# isp-1 – Cytochrome b-c1 complex subunit Rieske, mitochondrial in Caenorhabditis elegans

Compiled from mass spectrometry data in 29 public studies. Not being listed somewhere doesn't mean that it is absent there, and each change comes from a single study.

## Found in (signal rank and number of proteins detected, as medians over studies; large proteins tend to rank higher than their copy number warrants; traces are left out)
• whole body  #320 of 4700 (7 studies, 100 to 680)
• whole animal  #340 of 5000 (3 studies, 290 to 510)
• whole organism  #310 of 4100 (6 studies, 140 to 480)
• intestine  #240 of 2100 (1 study)
• dauer larva  #350 of 3100 (1 study)
• larva  #390 of 3300 (1 study)
• gonad  #340 of 2500 (1 study)
• L4 larva  #290 of 1700 (1 study)
• adult worm  #360 of 2100 (1 study)
• whole worm  #310 of 1400 (1 study)
• germline  #250 of 720 (1 study)
• young adult  #510 of 3000 (4 studies, 300 to 600)
• embryo  #1300 of 1900 (1 study)

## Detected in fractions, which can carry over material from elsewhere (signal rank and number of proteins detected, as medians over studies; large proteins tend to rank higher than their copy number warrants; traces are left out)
• whole animal, polysomes  #92 of 2900 (1 study)
• whole animal, insoluble fraction  #480 of 3900 (1 study)
• whole-animal lysate, insoluble fraction  #440 of 2700 (1 study)
• whole-animal lysate, soluble fraction  #610 of 4000 (1 study)

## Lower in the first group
• adult day 10 vs adult day 1 [single whole adult Caenorhabditis elegans worms]: 1.6-fold (n=10)
• day 6 vs day 0, wild type [insoluble protein aggregates from Caenorhabditis elegans]: 1.5-fold (n=3)

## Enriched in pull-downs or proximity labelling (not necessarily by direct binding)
• anti-Lys48-linked polyubiquitin IP vs anti-FLAG control IP [immunoprecipitates from wild-type Caenorhabditis elegans at day 5 of adulthood]: 6.1-fold (n=3)
• Sip1 pull-down vs pre-immune serum control, at 37 °C [antiserum co-immunoprecipitations from lysate of mixed-stage Caenorhabditis elegans worms]: 3.7-fold (n=3)
• Hsp16.2 pull-down vs pre-immune serum control, at 37 °C [antiserum co-immunoprecipitations from lysate of mixed-stage Caenorhabditis elegans worms]: 4.4-fold (n=3)

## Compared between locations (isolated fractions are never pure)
• gonad vs intestine, single-worm tissue [Caenorhabditis elegans]: 2.1-fold lower (n=6)
• gonad vs intestine, tissue pooled from five worms [Caenorhabditis elegans]: 3.3-fold lower (n=4)
• gonad vs intestine [Caenorhabditis elegans]: 3-fold lower (n=3)